Macaca fascicularis A0A2K5X0C4 (Prolactin regulatory element-binding protein)

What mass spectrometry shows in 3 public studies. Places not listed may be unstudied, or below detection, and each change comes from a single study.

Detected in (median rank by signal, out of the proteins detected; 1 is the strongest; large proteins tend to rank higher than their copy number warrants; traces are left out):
  spinal cord	rank 1600 of 5200 (1 study)
  cerebral cortex	rank 1700 of 5300 (1 study)
  liver	rank 2000 of 4300 (1 study)

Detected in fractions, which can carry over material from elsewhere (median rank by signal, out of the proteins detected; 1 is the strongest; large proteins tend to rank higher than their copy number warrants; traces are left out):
  cerebral cortex, synaptosomes	rank 1600 of 7900 (1 study)